Title: si:ch211-213a13.1 (Carcinoembryonic antigen-related cell adhesion molecule 1) in Danio rerio [A0A140LG91]

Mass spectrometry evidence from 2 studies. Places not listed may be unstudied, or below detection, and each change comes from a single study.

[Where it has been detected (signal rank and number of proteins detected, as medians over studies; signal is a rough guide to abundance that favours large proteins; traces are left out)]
  larva | no. 2500 of 6000 (1 study)
  PAC2 cells | no. 3500 of 6400 (1 study)

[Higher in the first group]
  day 28 (late stationary phase) vs day 4 (early exponential phase) — zebrafish PAC2 embryonic cell line cultured cells — 2.9-fold (n=3)